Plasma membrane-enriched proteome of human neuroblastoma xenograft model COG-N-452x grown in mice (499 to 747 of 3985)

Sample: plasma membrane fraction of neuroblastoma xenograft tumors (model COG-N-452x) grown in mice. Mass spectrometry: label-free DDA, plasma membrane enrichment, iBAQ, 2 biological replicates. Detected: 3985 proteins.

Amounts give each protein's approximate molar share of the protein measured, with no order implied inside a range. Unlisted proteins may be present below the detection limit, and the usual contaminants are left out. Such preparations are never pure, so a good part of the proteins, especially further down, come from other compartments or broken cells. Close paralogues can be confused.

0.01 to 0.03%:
- ACSL3, Fatty acid CoA ligase Acsl3 [O95573]
- ADAM10, Disintegrin and metalloproteinase domain-containing protein 10 [O14672]
- ADH5, Alcohol dehydrogenase class-3 [P11766]
- AGPAT1, 1-acyl-sn-glycerol-3-phosphate acyltransferase alpha [Q99943]
- ALG5, Dolichyl-phosphate beta-glucosyltransferase [Q9Y673]
- ALK, ALK tyrosine kinase receptor [Q9UM73]
- ALYREF, THO complex subunit 4 [Q86V81]
- AP2A2, AP-2 complex subunit alpha-2 [O94973]
- AP2S1, AP-2 complex subunit sigma [P53680]
- APEX1, DNA repair nuclease/redox regulator APEX1 [P27695]
- ARFRP1, ADP-ribosylation factor-related protein 1 [Q13795]
- ARPC4, Actin-related protein 2/3 complex subunit 4 [P59998]
- ATP11C, Phospholipid-transporting ATPase IG [Q8NB49]
- ATP13A1, Endoplasmic reticulum transmembrane helix translocase [Q9HD20]
- ATP2A1, Sarcoplasmic/endoplasmic reticulum calcium ATPase 1 [O14983]
- ATP2B3, Plasma membrane calcium-transporting ATPase 3 [Q16720]
- ATP5F1D, ATP synthase F(1) complex subunit delta, mitochondrial [P30049]
- ATP5MF, ATP synthase F(0) complex subunit f, mitochondrial [P56134]
- ATP5PF, ATP synthase peripheral stalk subunit F6, mitochondrial [P18859]
- ATP5PO, ATP synthase peripheral stalk subunit OSCP, mitochondrial [P48047]
- ATP6V1D, V-type proton ATPase subunit D [Q9Y5K8]
- ATP6V1H, V-type proton ATPase subunit H [Q9UI12]
- AUP1, Lipid droplet-regulating VLDL assembly factor AUP1 [Q9Y679]
- BPNT2, Golgi-resident adenosine 3',5'-bisphosphate 3'-phosphatase [Q9NX62]
- BRI3BP, BRI3-binding protein [Q8WY22]
- C1QBP, Complement component 1 Q subcomponent-binding protein, mitochondrial [Q07021]
- CAMLG, Guided entry of tail-anchored proteins factor CAMLG [P49069]
- CARHSP1, Calcium-regulated heat-stable protein 1 [Q9Y2V2]
- CASK, Peripheral plasma membrane protein CASK [O14936]
- CAV1, Caveolin-1 [Q03135]
- CBR1, Carbonyl reductase [NADPH] 1 [P16152]
- CCDC47, PAT complex subunit CCDC47 [Q96A33]
- CCT7, T-complex protein 1 subunit eta [Q99832]
- CDC37, Hsp90 co-chaperone Cdc37 [Q16543]
- CDK6, Cyclin-dependent kinase 6 [Q00534]
- CDS2, Phosphatidate cytidylyltransferase 2 [O95674]
- CERS2, Ceramide synthase 2 [Q96G23]
- CERS6, Ceramide synthase 6 [Q6ZMG9]
- CFL2, Cofilin-2 [Q9Y281]
- CHCHD2/CHCHD2P9, Coiled-coil-helix-coiled-coil-helix domain-containing protein 2 [Q9Y6H1]
- CHMP4B, Charged multivesicular body protein 4b [Q9H444]
- CKMT1A, Creatine kinase U-type, mitochondrial [P12532]
- CLU, Clusterin [P10909]
- CNNM3, Metal transporter CNNM3 [Q8NE01]
- CNPY3, Protein canopy homolog 3 [Q9BT09]
- COX5A, Cytochrome c oxidase subunit 5A, mitochondrial [P20674]
- CPD, Carboxypeptidase D [O75976]
- CSE1L, Exportin-2 [P55060]
- CUTA, Protein CutA [O60888]
- CYB5A, Cytochrome b5 [P00167]
- CYBC1, Cytochrome b-245 chaperone 1 [Q9BQA9]
- CYP51A1, Lanosterol 14-alpha demethylase [Q16850]
- DCAKD, Dephospho-CoA kinase domain-containing protein [Q8WVC6]
- DDAH2, Putative hydrolase DDAH2 [O95865]
- DDX39B, Spliceosome RNA helicase DDX39B [Q13838]
- DHCR7, 7-dehydrocholesterol reductase [Q9UBM7]
- DPM1, Dolichol-phosphate mannosyltransferase subunit 1 [O60762]
- DUT, Deoxyuridine 5'-triphosphate nucleotidohydrolase, mitochondrial [P33316]
- DYNC1H1, Cytoplasmic dynein 1 heavy chain 1 [Q14204]
- DYNC1I2, Cytoplasmic dynein 1 intermediate chain 2 [Q13409]
- DYNLL2, Dynein light chain 2, cytoplasmic [Q96FJ2]
- DYNLRB1, Dynein light chain roadblock-type 1 [Q9NP97]
- EEF1G, Elongation factor 1-gamma [P26641]
- EFNA5, Ephrin-A5 [P52803]
- EFNB1, Ephrin-B1 [P98172]
- EIF2S1, Eukaryotic translation initiation factor 2 subunit 1 [P05198]
- ELOB, Elongin-B [Q15370]
- ELOC, Elongin-C [Q15369]
- ELOVL5, Very long chain fatty acid elongase 5 [Q9NYP7]
- EMC2, ER membrane protein complex subunit 2 [Q15006]
- EMC7, Endoplasmic reticulum membrane protein complex subunit 7 [Q9NPA0]
- EMC8, ER membrane protein complex subunit 8 [O43402]
- EPB41, Protein 4.1 [P11171]
- EPB41L1, Band 4.1-like protein 1 [Q9H4G0]
- EPB41L3, Band 4.1-like protein 3 [Q9Y2J2]
- FAM234A, Protein FAM234A [Q9H0X4]
- FKBP4, Peptidyl-prolyl cis-trans isomerase FKBP4 [Q02790]
- FLVCR1, Choline/ethanolamine transporter FLVCR1 [Q9Y5Y0]
- G6PC3, Glucose-6-phosphatase 3 [Q9BUM1]
- GALNT2, Polypeptide N-acetylgalactosaminyltransferase 2 [Q10471]
- GDAP1, Ganglioside-induced differentiation-associated protein 1 [Q8TB36]
- GLRX3, Glutaredoxin-3 [O76003]
- GOLIM4, Golgi integral membrane protein 4 [O00461]
- GOLM1, Golgi membrane protein 1 [Q8NBJ4]
- GOLM2, Protein GOLM2 [Q6P4E1]
- GPC6, Glypican-6 [Q9Y625]
- GPI, Glucose-6-phosphate isomerase [P06744]
- GPN2, GPN-loop GTPase 2 [Q9H9Y4]
- GPX7, Glutathione peroxidase 7 [Q96SL4]
- H1-3, Histone H1.3 [P16402]
- H2BC14/H2BC15/H2BC9/…, Histone H2B type 1-M [Q99879]
- HBD, Hemoglobin subunit delta [P02042]
- HM13, Signal peptide peptidase [Q8TCT9]
- HMGB3, High mobility group protein B3 [O15347]
- HMOX2, Heme oxygenase 2 [P30519]
- HNRNPA1/HNRNPA1L2, Heterogeneous nuclear ribonucleoprotein A1 [P09651]
- HNRNPH1, Heterogeneous nuclear ribonucleoprotein H [P31943]
- HSPA6/HSPA7, Heat shock 70 kDa protein 6 [P17066]
- HSPH1, Heat shock protein 105 kDa [Q92598]
- ILF2, Interleukin enhancer-binding factor 2 [Q12905]
- ILVBL, 2-hydroxyacyl-CoA lyase 2 [A1L0T0]
- IPO9, Importin-9 [Q96P70]
- ITGA1, Integrin alpha-1 [P56199]
- KCTD12, BTB/POZ domain-containing protein KCTD12 [Q96CX2]
- KRTCAP2, Dolichyl-diphosphooligosaccharide--protein glycosyltransferase subunit KCP2 [Q8N6L1]
- KTN1, Kinectin [Q86UP2]
- LAMP1, Lysosome-associated membrane glycoprotein 1 [P11279]
- LPAR1, Lysophosphatidic acid receptor 1 [Q92633]
- LRRC8A, Volume-regulated anion channel subunit LRRC8A [Q8IWT6]
- LSM5, U6 snRNA-associated Sm-like protein LSm5 [Q9Y4Y9]
- M6PR, Cation-dependent mannose-6-phosphate receptor [P20645]
- MACROH2A1, Core histone macro-H2A.1 [O75367]
- MAGEA4, Melanoma-associated antigen 4 [P43358]
- MAP1LC3B/MAP1LC3B2, Microtubule-associated protein 1 light chain 3 beta [Q9GZQ8]
- MAP2K2, Dual specificity mitogen-activated protein kinase kinase 2 [P36507]
- MAPRE1, Microtubule-associated protein RP/EB family member 1 [Q15691]
- MAT2A, S-adenosylmethionine synthase isoform type-2 [P31153]
- MBLAC2, Acyl-coenzyme A thioesterase MBLAC2 [Q68D91]
- MCFD2, Multiple coagulation factor deficiency protein 2 [Q8NI22]
- MDK, Midkine [P21741]
- MGST3, Glutathione S-transferase 3, mitochondrial [O14880]
- MMGT1, ER membrane protein complex subunit 5 [Q8N4V1]
- MOGS, Mannosyl-oligosaccharide glucosidase [Q13724]
- MPDU1, Mannose-P-dolichol utilization defect 1 protein [O75352]
- MRPL12, Large ribosomal subunit protein bL12m [P52815]
- MSN, Moesin [P26038]
- MT-CO2, Cytochrome c oxidase subunit 2 [P00403]
- MTPN, Myotrophin [P58546]
- MYADM, Myeloid-associated differentiation marker [Q96S97]
- MYH9, Myosin-9 [P35579]
- MYL12B, Myosin regulatory light chain 12B [O14950]
- MYL6, Myosin light polypeptide 6 [P60660]
- MYL6B, Myosin light chain 6B [P14649]
- NDUFA10, NADH dehydrogenase [ubiquinone] 1 alpha subcomplex subunit 10, mitochondrial [O95299]
- NDUFA2, NADH dehydrogenase [ubiquinone] 1 alpha subcomplex subunit 2 [O43678]
- NDUFB1, NADH dehydrogenase [ubiquinone] 1 beta subcomplex subunit 1 [O75438]
- NDUFB10, NADH dehydrogenase [ubiquinone] 1 beta subcomplex subunit 10 [O96000]
- NDUFS1, NADH-ubiquinone oxidoreductase 75 kDa subunit, mitochondrial [P28331]
- NDUFV1, NADH dehydrogenase [ubiquinone] flavoprotein 1, mitochondrial [P49821]
- NDUFV2, NADH dehydrogenase [ubiquinone] flavoprotein 2, mitochondrial [P19404]
- NEDD8, Ubiquitin-like protein NEDD8 [Q15843]
- NINJ1, Ninjurin-1 [Q92982]
- NNT, NAD(P) transhydrogenase, mitochondrial [Q13423]
- NOMO2/NOMO3, BOS complex subunit NOMO2 [Q5JPE7]
- NSF, Vesicle-fusing ATPase [P46459]
- OCC1, Overexpressed in colon carcinoma 1 protein [Q8TAD7]
- OSBPL8, Oxysterol-binding protein-related protein 8 [Q9BZF1]
- OTUB1, Ubiquitin thioesterase OTUB1 [Q96FW1]
- PAK2, Serine/threonine-protein kinase PAK 2 [Q13177]
- PARK7, Parkinson disease protein 7 [Q99497]
- PCSK1N, ProSAAS [Q9UHG2]
- PCYOX1, Prenylcysteine oxidase 1 [Q9UHG3]
- PCYOX1L, Prenylcysteine oxidase 1-like [Q8NBM8]
- PFDN5, Prefoldin subunit 5 [Q99471]
- PFN2, Profilin-2 [P35080]
- PGD, 6-phosphogluconate dehydrogenase, decarboxylating [P52209]
- PHGDH, D-3-phosphoglycerate dehydrogenase [O43175]
- PLXNB2, Plexin-B2 [O15031]
- PODXL2, Podocalyxin-like protein 2 [Q9NZ53]
- PPP2R5E, Serine/threonine-protein phosphatase 2A 56 kDa regulatory subunit epsilon isoform [Q16537]
- PRDX4, Peroxiredoxin-4 [Q13162]
- PRDX5, Peroxiredoxin-5, mitochondrial [P30044]
- PREB, Guanine nucleotide-exchange factor SEC12 [Q9HCU5]
- PRMT1, Protein arginine N-methyltransferase 1 [Q99873]
- PSAP, Prosaposin [P07602]
- PSMA4, Proteasome subunit alpha type-4 [P25789]
- PSMA6, Proteasome subunit alpha type-6 [P60900]
- PSMB4, Proteasome subunit beta type-4 [P28070]
- PSMB7, Proteasome subunit beta type-7 [Q99436]
- PSMC4, 26S proteasome regulatory subunit 6B [P43686]
- PSMC5, 26S proteasome regulatory subunit 8 [P62195]
- PSMC6, 26S proteasome regulatory subunit 10B [P62333]
- PSMD11, 26S proteasome non-ATPase regulatory subunit 11 [O00231]
- PSMD7, 26S proteasome non-ATPase regulatory subunit 7 [P51665]
- PSME3, Proteasome activator complex subunit 3 [P61289]
- QSOX2, Sulfhydryl oxidase 2 [Q6ZRP7]
- RAB18, Ras-related protein Rab-18 [Q9NP72]
- RAB1B, Ras-related protein Rab-1B [Q9H0U4]
- RAB21, Ras-related protein Rab-21 [Q9UL25]
- RAB5A, Ras-related protein Rab-5A [P20339]
- RAB5B, Ras-related protein Rab-5B [P61020]
- RAB6D, Ras-related protein Rab-6D [Q53S08]
- RAB8A, Ras-related protein Rab-8A [P61006]
- RAP2C, Ras-related protein Rap-2c [Q9Y3L5]
- RCN1, Reticulocalbin-1 [Q15293]
- RNH1, Ribonuclease inhibitor [P13489]
- ROMO1, Reactive oxygen species modulator 1 [P60602]
- RPL18A, Large ribosomal subunit protein eL20 [Q02543]
- RPL22, Large ribosomal subunit protein eL22 [P35268]
- RPL24, Large ribosomal subunit protein eL24 [P83731]
- RPL35A, Large ribosomal subunit protein eL33 [P18077]
- RPL38, Large ribosomal subunit protein eL38 [P63173]
- RPL6, Large ribosomal subunit protein eL6 [Q02878]
- RPS11, Small ribosomal subunit protein uS17 [P62280]
- RPS2, Small ribosomal subunit protein uS5 [P15880]
- RPS25, Small ribosomal subunit protein eS25 [P62851]
- RPS27, Small ribosomal subunit protein eS27 [P42677]
- RPS4X, Small ribosomal subunit protein eS4, X isoform [P62701]
- RPS6, Small ribosomal subunit protein eS6 [P62753]
- RRAS2, Ras-related protein R-Ras2 [P62070]
- RUVBL2, RuvB-like 2 [Q9Y230]
- S100A10, Protein S100-A10 [P60903]
- S100A11, Protein S100-A11 [P31949]
- SACM1L, Phosphatidylinositol-3-phosphatase SAC1 [Q9NTJ5]
- SCAMP4, Secretory carrier-associated membrane protein 4 [Q969E2]
- SCG2, Secretogranin-2 [P13521]
- SDCBP, Syntenin-1 [O00560]
- SELENOI, Ethanolaminephosphotransferase 1 [Q9C0D9]
- SEPTIN2, Septin-2 [Q15019]
- SEPTIN7, Septin-7 [Q16181]
- SERPINH1, Serpin H1 [P50454]
- SEZ6L2, Seizure 6-like protein 2 [Q6UXD5]
- SLC12A2, Solute carrier family 12 member 2 [P55011]
- SLC25A5, ADP/ATP translocase 2 [P05141]
- SLC38A2, Sodium-coupled neutral amino acid symporter 2 [Q96QD8]
- SLC4A1, Band 3 anion transport protein [P02730]
- SLC7A6, Y+L amino acid transporter 2 [Q92536]
- SORT1, Sortilin [Q99523]
- SPNS1, Protein spinster homolog 1 [Q9H2V7]
- SPTB, Spectrin beta chain, erythrocytic [P11277]
- STOM, Stomatin [P27105]
- STT3A, Dolichyl-diphosphooligosaccharide--protein glycosyltransferase subunit STT3A [P46977]
- STX1B, Syntaxin-1B [P61266]
- STX4, Syntaxin-4 [Q12846]
- SYNE1, Nesprin-1 [Q8NF91]
- THEM6, Protein THEM6 [Q8WUY1]
- TIMM50, Mitochondrial import inner membrane translocase subunit TIM50 [Q3ZCQ8]
- TMED5, Transmembrane emp24 domain-containing protein 5 [Q9Y3A6]
- TMEM109, Voltage-gated monoatomic cation channel TMEM109 [Q9BVC6]
- TMEM132E, Transmembrane protein 132E [Q6IEE7]
- TMEM230, Transmembrane protein 230 [Q96A57]
- TMPO, Lamina-associated polypeptide 2, isoform alpha [P42166]
- TMX1, Thioredoxin-related transmembrane protein 1 [Q9H3N1]
- TOMM7, Mitochondrial import receptor subunit TOM7 homolog [Q9P0U1]
- TOMM70, Mitochondrial import receptor subunit TOM70 [O94826]
- TP53I11, Tumor protein p53-inducible protein 11 [O14683]
- TPM3, Tropomyosin alpha-3 chain [P06753]
- TPT1, Translationally-controlled tumor protein [P13693]
- TSPAN13, Tetraspanin-13 [O95857]
- TSPAN18, Tetraspanin-18 [Q96SJ8]
- TXNDC12, Thioredoxin domain-containing protein 12 [O95881]
- TXNDC5, Thioredoxin domain-containing protein 5 [Q8NBS9]
- UBA2, SUMO-activating enzyme subunit 2 [Q9UBT2]
- UBTD2, Ubiquitin domain-containing protein 2 [Q8WUN7]
- VAMP7, Vesicle-associated membrane protein 7 [P51809]
- VPS45, Vacuolar protein sorting-associated protein 45 [Q9NRW7]
- VTI1B, Vesicle transport through interaction with t-SNAREs homolog 1B [Q9UEU0]
- XPO1, Exportin-1 [O14980]
- YBX1, Y-box-binding protein 1 [P67809]